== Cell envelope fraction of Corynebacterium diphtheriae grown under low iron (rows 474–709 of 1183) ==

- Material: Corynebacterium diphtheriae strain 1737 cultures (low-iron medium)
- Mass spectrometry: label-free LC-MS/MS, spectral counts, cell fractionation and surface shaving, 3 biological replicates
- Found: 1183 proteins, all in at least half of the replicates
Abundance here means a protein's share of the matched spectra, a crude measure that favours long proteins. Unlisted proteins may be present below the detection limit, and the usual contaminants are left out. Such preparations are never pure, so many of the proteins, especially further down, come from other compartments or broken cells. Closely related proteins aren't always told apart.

DIP0571 (Putative secreted protein) [Q6NJ42]: 0.059%; DIP1239 (Putative helicase) [Q6NHA1]: 0.059%; ilvD (Dihydroxy-acid dehydratase) [Q6NHN6]: 0.059%; DIP0413 (Putative membrane protein) [Q6NJI8]: 0.059%; DIP1497 (Putative secreted penicillin-binding protein) [Q6NGL4]: 0.059%; DIP2313 (Putative type I restriction/modification system DNA specificity protein) [Q6NEG1]: 0.059%; DIP2296 (Putative MarR-family transcriptional regulator) [Q6NEH8]: 0.059%; DIP1501 (Putative membrane protein) [Q6NGL0]: 0.058%.
rsmG (Ribosomal RNA small subunit methyltransferase G) [Q6NE98]: 0.058%; hemG (Coproporphyrinogen III oxidase) [Q6NJJ3]: 0.058%; DIP2198 (Uncharacterized protein) [Q6NER9]: 0.058%; trpS (Tryptophan--tRNA ligase) [Q6NIY1]: 0.058%; DIP1202 (Hydrolase_4 domain-containing protein) [Q6NHD6]: 0.058%; DIP1726 (4-alpha-glucanotransferase) [Q6NG08]: 0.057%; ssb1 (Single-stranded DNA-binding protein) [Q6NEI4]: 0.056%; dnaB (Replicative DNA helicase) [Q6NEI6]: 0.056%.
leuA (2-isopropylmalate synthase) [Q6NJX5]: 0.056%; DIP1516 (Signal peptidase I) [Q6NGJ7]: 0.056%; DIP0405 (Putative cation transport protein) [Q6NJJ6]: 0.056%; DIP1698 (Putative thiamine biosynthesis related protein) [Q6NG35]: 0.056%; parA (Putative chromosome partitioning protein) [Q6NE99]: 0.056%; ripA (HTH-type transcriptional regulator RipA) [Q6NI56]: 0.056%; cobK (Precorrin-6X reductase) [Q6NHA6]: 0.056%; narH (Nitrate reductase beta chain) [Q6NJB0]: 0.056%.
rsmA (Ribosomal RNA small subunit methyltransferase A) [Q6NIA2]: 0.055%; lpqB (Lipoprotein LpqB) [Q6NIS1]: 0.055%; DIP1129 (Nudix hydrolase domain-containing protein) [Q6NHK8]: 0.055%; DIP1399 (DUF3710 domain-containing protein) [Q6NGV1]: 0.055%; rpmA (Large ribosomal subunit protein bL27) [Q6NFV6]: 0.055%; DIP0491 (Putative secreted amino acid hydrolase) [Q6NJB8]: 0.055%; murB (UDP-N-acetylenolpyruvoylglucosamine reductase) [P61434]: 0.055%; DIP2121 (PAS domain S-box protein) [Q6NEY8]: 0.055%.
DIP2212 (Type I-E CRISPR-associated protein Cas6/Cse3/CasE) [Q6NEQ5]: 0.055%; DIP0075 (ApeA_NTD1 domain-containing protein) [Q6NKF5]: 0.055%; DIP2297 (UspA domain-containing protein) [Q6NEH7]: 0.055%; DIP0057 (Putative phosphoprotein phosphatase) [Q6NKG9]: 0.054%; mltG (Endolytic murein transglycosylase) [Q6NGZ9]: 0.054%; pafA (Pup--protein ligase) [Q6NH95]: 0.054%; DIP0113 (Putative riboflavin biosynthesis protein) [Q6NKC0]: 0.053%; DIP1027 (YceI domain-containing protein) [Q6NHV3]: 0.052%.
DIP1618 (Putative acyltransferase) [Q6NGA9]: 0.052%; dapB (4-hydroxy-tetrahydrodipicolinate reductase) [Q6NGP2]: 0.052%; DIP1336 (TIGR01777 family protein) [Q6NH11]: 0.052%; hisD (Histidinol dehydrogenase) [P60858]: 0.052%; DIP1030 (LUD_dom domain-containing protein) [Q6NHV0]: 0.052%; rbfA (Ribosome-binding factor A) [Q6NGN3]: 0.052%; DIP0804 (ResIII domain-containing protein) [Q6NIH1]: 0.052%; DIP0233 (Putative fimbrial associated sortase-like protein) [Q6NK07]: 0.052%.
metN (Methionine import ATP-binding protein MetN) [Q6NJ07]: 0.052%; DIP1992 (Sodium:dicarboxylate symporter family) [Q6NFA2]: 0.052%; DIP0826 (Putative sulfite synthesis related protein) [Q6NIF1]: 0.052%; aroA (3-phosphoshikimate 1-carboxyvinyltransferase) [Q6NIR1]: 0.052%; dnaA (Chromosomal replication initiator protein DnaA) [Q6NKL7]: 0.052%; DIP1427 (Putative sugar related operon transcriptional regulator (PTS system)) [Q6NGS7]: 0.051%; DIP0722 (DNA helicase) [Q6NIP6]: 0.051%; DIP1411 (Putative transferase) [Q6NGT9]: 0.051%.
DIP1312 (Putative gluconeogenesis factor) [Q6NH33]: 0.051%; hemA (Glutamyl-tRNA reductase) [Q6NJK1]: 0.051%; DIP0225 (Putative secreted polysaccharide deacetylase) [Q6NK12]: 0.05%; DIP1315 (Putative membrane protein) [Q6NH30]: 0.05%; DIP1394 (Coproheme decarboxylase) [Q6NGV6]: 0.05%; DIP1799 (Putative mechanosensitive ion channel protein) [Q6NFT7]: 0.049%; DIP1815 (Putative lipoprotein) [Q6NFS1]: 0.049%; DIP0991 (Putative glycosyltransferase) [Q6NHY9]: 0.049%.
DIP1447 (Putative membrane protein) [Q6NGR1]: 0.049%; DIP2279 (Putative ABC transport system, ATP-binding subunit) [Q6NEJ4]: 0.049%; DIP2015 (Putative exported lipase) [Q6NF79]: 0.049%; ftsE (Cell division ATP-binding protein FtsE) [Q6NIM0]: 0.049%; DIP0152 (Abhydrolase_3 domain-containing protein) [Q6NK85]: 0.049%; DIP0059 (FHA domain-containing protein) [Q6NKG7]: 0.049%; metK (S-adenosylmethionine synthase) [P61945]: 0.049%; glnE (Bifunctional glutamine synthetase adenylyltransferase/adenylyl-removing enzyme) [Q6NG61]: 0.049%.
thiL (Thiamine-monophosphate kinase) [Q6NHK4]: 0.049%; DIP0855 (Histidine kinase) [Q6NIC2]: 0.049%; DIP2176 (Putative integral membrane protein) [Q6NET9]: 0.049%; DIP1573 (Putative DNA polymerase III epsilon subunit) [Q6NGF2]: 0.049%; tatA (Sec-independent protein translocase protein TatA) [Q6NH98]: 0.049%; DIP1707 (Putative membrane protein) [Q6NG26]: 0.049%; DIP1528 (Putative transcriptional accessory protein) [Q6NGI7]: 0.049%; DIP1773 (Phosphoglycerate mutase family protein) [Q6NFW3]: 0.049%.
DIP1999 (Dihydropteroate synthase) [Q6NF95]: 0.048%; DIP1208 (Putative secreted protein) [Q6NHD0]: 0.048%; thyX (Flavin-dependent thymidylate synthase) [Q6NGP3]: 0.048%; uppS1 (Isoprenyl transferase 1) [P60480]: 0.048%; rpsI (30S ribosomal protein S9) [Q6NJ51]: 0.048%; DIP1801 (Uncharacterized protein) [Q6NFT5]: 0.048%; cstA (Response regulator) [Q6NJE6]: 0.048%; sseA (Sulfurtransferase) [Q6NIW6]: 0.048%.
DIP1802 (Acyl-CoA thioesterase) [Q6NFT4]: 0.048%; hisG (ATP phosphoribosyltransferase) [P60803]: 0.048%; DIP0402 (Putative uroporphyrin-III C-methyltransferase) [Q6NJJ9]: 0.048%; DIP0543 (Putative sialidase) [Q6NJ69]: 0.048%; rpsR (Small ribosomal subunit protein bS18) [Q6NIC9]: 0.047%; rluC (Pseudouridine synthase) [Q6NGE3]: 0.047%; DIP0024 (Putative membrane protein) [Q6NKJ4]: 0.047%, seen in 2 of 3; mraY (Phospho-N-acetylmuramoyl-pentapeptide-transferase) [Q6NGC5]: 0.046%.
gpmA (2,3-bisphosphoglycerate-dependent phosphoglycerate mutase) [Q6NJL2]: 0.046%; DIP1812 (Putative short chain dehydrogenase) [Q6NFS4]: 0.045%; DIP1422 (Putative membrane protein) [Q6NGT1]: 0.045%; nrdI (Protein NrdI) [Q6NFG8]: 0.045%; DIP1112 (Putative hydrolase, FAA-family) [Q6NHM4]: 0.045%; ruvB (Holliday junction branch migration complex subunit RuvB) [P61530]: 0.045%; pyrD (Dihydroorotate dehydrogenase (quinone)) [Q6NH79]: 0.045%; lysA (Diaminopimelate decarboxylase) [Q6NHU5]: 0.045%.
msrA (Peptide methionine sulfoxide reductase MsrA) [Q6NEL2]: 0.045%; DIP2249 (Putative nitric-oxide reductase) [Q6NEM3]: 0.045%; recN (DNA repair protein RecN) [Q6NHF6]: 0.045%; DIP0741 (Uncharacterized protein) [Q6NIM7]: 0.045%; DIP0294 (Putative membrane protein) [Q6NJU9]: 0.045%; DIP1979 (Carbonic anhydrase) [Q6NFB5]: 0.045%; DIP1795 (Putative exported protein) [Q6NFU1]: 0.045%; DIP2272 (Possible sortase-like protein) [Q6NEK1]: 0.045%.
rsfS (Ribosomal silencing factor RsfS) [Q6NFW2]: 0.045%; DIP2245 (Putative phosphoglycerate mutase) [Q6NEM7]: 0.045%; DIP1664 (Nudix hydrolase domain-containing protein) [Q6NG66]: 0.045%; DIP0567 (Poly(ethylene terephthalate) hydrolase) [Q6NJ46]: 0.045%; DIP1969 (Putative LacI-family transcriptional regulator) [Q6NFC5]: 0.045%; mshD (Mycothiol acetyltransferase) [Q6NFH9]: 0.045%; DIP2238 (Putative acyltransferase) [Q6NEN4]: 0.045%; DIP2106 (Putative ABC transport system, ATP-binding subunit) [Q6NF03]: 0.045%.
infC (Translation initiation factor IF-3) [Q6NHH7]: 0.044%; DIP0331 (DUF4862 domain-containing protein) [Q6NJR2]: 0.044%; dapE (Succinyl-diaminopimelate desuccinylase) [Q6NHZ8]: 0.044%; DIP0999 (CBS domain-containing protein) [Q6NHY1]: 0.044%; DIP0015 (Putative transport system, ATP-binding protein) [Q6NKK3]: 0.044%; DIP2208 (Type I-E CRISPR-associated protein Cas5/CasD) [Q6NEQ9]: 0.044%; gnd (6-phosphogluconate dehydrogenase, decarboxylating) [Q6NHC5]: 0.044%; DIP0585 (Putative iron transport system ATP-binding protein) [Q6NJ28]: 0.044%.
xseA (Exodeoxyribonuclease 7 large subunit) [Q6NI37]: 0.043%; DIP1943 (Xanthine/uracil permeases family protein) [Q6NFE8]: 0.042%; DIP1354 (Putative membrane protein) [Q6NGZ3]: 0.042%; ppc (Phosphoenolpyruvate carboxylase) [P61448]: 0.042%; gbsA (Betaine aldehyde dehydrogenase) [Q6NER7]: 0.042%; DIP1281 (Putative invasion protein) [Q6NH65]: 0.042%; DIP2205 (Putative DNA-binding protein) [Q6NER2]: 0.042%; DIP0636 (Putative membrane protein) [Q6NIY0]: 0.042%.
DIP2047 (Putative exonuclease) [Q6NF54]: 0.042%; DIP0940 (Putative membrane protein) [Q6NI39]: 0.042%; DIP0292 (Putative Na+/H+ antiporter subunit) [Q6NJV1]: 0.042%; DIP0393 (Putative membrane protein) [Q6NJK8]: 0.042%; DIP0857 (Putative molybdopterin biosynthesis protein) [Q6NIC0]: 0.041%; DIP2191 (Cutinase family protein) [Q6NES6]: 0.041%; DIP1054 (Conserved hypothetical exported protein) [Q6NHS7]: 0.041%; DIP0771 (Putative membrane protein) [Q6NIK4]: 0.041%.
DIP0721 (TIGR02569 family protein) [Q6NIP7]: 0.041%; DIP1811 (Putative zinc-binding dehydrogenase) [Q6NFS5]: 0.041%; DIP0267 (Putative regulatory protein) [Q6NJX4]: 0.041%; nnrE (Bifunctional NAD(P)H-hydrate repair enzyme) [Q6NEG9]: 0.041%; DIP0123 (ROK family protein) [Q6NKB1]: 0.041%; DIP0926 (Putative membrane protein) [Q6NI52]: 0.041%; purF (Amidophosphoribosyltransferase) [Q6NFH1]: 0.041%; DIP1863 (Phosphoserine phosphatase) [Q6NFM4]: 0.041%.
DIP0364 (Putative prolyl oligopeptidase family protein) [Q6NJN4]: 0.041%; atpE (ATP synthase subunit c) [Q6NHT4]: 0.041%; DIP1585 (Putative secreted protein) [Q6NGE1]: 0.041%; DIP2251 (Putative sodium/alanine symporter) [Q6NEM1]: 0.041%; rplT (Large ribosomal subunit protein bL20) [Q6NHH5]: 0.041%; dnaX (DNA polymerase III subunit gamma/tau) [Q6NJY2]: 0.041%; zwf (Glucose-6-phosphate 1-dehydrogenase) [Q6NH41]: 0.041%; DIP2210 (Type I-E CRISPR-associated protein Cse2/CasB) [Q6NEQ7]: 0.041%.
DIP2053 (Non-specific serine/threonine protein kinase) [Q6NF48]: 0.04%; dfp (Coenzyme A biosynthesis bifunctional protein CoaBC) [Q6NH19]: 0.04%; DIP1740 (Putative ABC transport system solute-binding secreted protein) [Q6NFZ5]: 0.04%; DIP1796 (Putative ribose/galactose isomerase) [Q6NFU0]: 0.04%; DIP0949 (Putative ABC transport system membrane protein) [Q6NI30]: 0.039%; DIP1711 (Putative membrane protein) [Q6NG22]: 0.039%; DIP1933 (HIT family protein) [Q6NFF8]: 0.039%; DIP1150 (Putative transcription antiterminator) [Q6NHI7]: 0.039%.
DIP0883 (Putative membrane protein) [Q6NI94]: 0.039%; DIP1004 (EcsC family protein) [Q6NHX6]: 0.038%; DIP1888 (Corrinoid adenosyltransferase) [Q6NFK0]: 0.038%; DIP1852 (Lactamase_B domain-containing protein) [Q6NFN5]: 0.038%; DIP2134 (DUF1707 domain-containing protein) [Q6NEX5]: 0.038%; leuD (3-isopropylmalate dehydratase small subunit) [Q6NHK9]: 0.038%; rplQ (Large ribosomal subunit protein bL17) [Q6NJ62]: 0.038%; DIP0950 (2-dehydropantoate 2-reductase) [Q6NI29]: 0.038%.
DIP1930 (TrkA family potassium uptake protein) [Q6NFG1]: 0.038%; DIP0058 (Putative secreted protein) [Q6NKG8]: 0.038%; DIP0791 (Putative transport membrane protein) [Q6NII4]: 0.038%; DIP0845 (Putative citrate lyase) [Q6NID2]: 0.038%; DIP1549 (Uncharacterized protein) [Q6NGG8]: 0.038%; pyrF (Orotidine 5'-phosphate decarboxylase) [Q6NH17]: 0.038%; DIP0907 (Putative reductase) [Q6NI71]: 0.038%; DIP0173 (Putative membrane protein) [Q6NK64]: 0.038%.
DIP0990 (Alpha-acetolactate decarboxylase) [Q6NHZ0]: 0.038%; bioB1 (Biotin synthase 1) [Q6NKC7]: 0.038%; opuBA (Choline transport system ATP-binding protein) [Q6NKD5]: 0.038%; DIP1114 (Isochorismate synthase) [Q6NHM2]: 0.038%; DIP1499 (Zinc metalloprotease Rip1) [Q6NGL2]: 0.038%; thiG (Thiazole synthase) [Q6NKI6]: 0.038%; cysE (Serine acetyltransferase) [Q6NFJ7]: 0.038%; DIP1965 (Histone) [Q6NFC9]: 0.038%.
DIP1656 (AAA_13 domain-containing protein) [Q6NG74]: 0.038%; cas1 (CRISPR-associated endonuclease Cas1) [Q6NKI2]: 0.038%; DIP0023 (Putative ABC transport protein, ATP-binding protein) [Q6NKJ5]: 0.038%; rplP (Large ribosomal subunit protein uL16) [Q6NJC8]: 0.038%; pheA (Prephenate dehydratase) [Q6NEM6]: 0.038%; DIP0326 (NAD(P)-bd_dom domain-containing protein) [Q6NJR7]: 0.038%; DIP0293 (Putative Na+/H+ antiporter subunit) [Q6NJV0]: 0.038%; DIP2183 (Putative integral membrane protein) [Q6NET2]: 0.038%.
irp6B (Membrane protein permease Irp6B) [Q6NKC4]: 0.038%; DIP0098 (Putative membrane protein) [Q6NKD4]: 0.038%; DIP1097 (Putative low molecular weight protein antigen 6) [Q6NHN5]: 0.038%; hypE (Hydrogenase expression/formation protein HypE) [Q6NIU8]: 0.038%; DIP1703 (Deoxyguanosinetriphosphate triphosphohydrolase-like protein) [Q6NG30]: 0.038%; DIP2343 (Putative ABC transport system, ATP-binding protein) [Q6NED2]: 0.038%; DIP1895 (Putative DNA methylase) [Q6NFJ3]: 0.038%; DIP1138 (Putative DNA methylase) [Q6NHJ9]: 0.038%.
DIP2099 (Putative sulfultransferase) [Q6NF10]: 0.038%; arsC (Arsenate reductase) [Q6NI14]: 0.037%; DIP0264 (Putative helicase) [Q6NJX7]: 0.037%; DIP1393 (Peptide-methionine (R)-S-oxide reductase) [Q6NGV7]: 0.037%; glgB (1,4-alpha-glucan branching enzyme GlgB) [Q6NHR6]: 0.037%; DIP0704 (FA_desaturase domain-containing protein) [Q6NIR3]: 0.037%; DIP0865 (Putative membrane protein) [Q6NIB2]: 0.036%; qcrC (Cytochrome bc1 complex cytochrome c subunit) [Q6NGA1]: 0.036%.
DIP1849 (Putative membrane protein) [Q6NFN8]: 0.035%; DIP1729 (Carboxylic ester hydrolase) [Q6NG05]: 0.035%; DIP1026 (Conserved hypothetical ATP-binding protein) [Q6NHV4]: 0.035%; DIP1143 (Putative ABC transport system membrane protein) [Q6NHJ4]: 0.035%; DIP1748 (Putative oxidase) [Q6NFY7]: 0.035%; DIP1180 (Putative cytotoxin/hemolysin) [Q6NHF8]: 0.035%; DIP0322 (Putative ABC transport system ATP-binding protein) [Q6NJS1]: 0.035%; nadE (NH(3)-dependent NAD(+) synthetase) [Q6NFL4]: 0.035%.
rplL (Large ribosomal subunit protein bL12) [Q6NJG5]: 0.035%; DIP0156 (Putative membrane protein) [Q6NK81]: 0.035%; truA (tRNA pseudouridine synthase A) [P60349]: 0.035%; DIP2010 (Putative surface-anchored membrane protein) [Q6NF84]: 0.035%; argJ (Arginine biosynthesis bifunctional protein ArgJ) [P62059]: 0.035%; DIP2137 (Putative integral membrane protein) [Q6NEX2]: 0.035%; DIP2196 (Conserved putative integral membrane protein) [Q6NES1]: 0.035%; sdaC (Serine transporter) [Q6NJC0]: 0.035%.
DIP0370 (Putative succinate dehydrogenease cytochrome B subunit) [Q6NJM8]: 0.035%; DIP0258 (SUFU domain-containing protein) [Q6NJY3]: 0.035%; tox (Diphtheria toxin) [Q6NK15]: 0.035%; DIP2225 (Putative fimbrial associated sortase-like protein) [Q6NEP3]: 0.035%.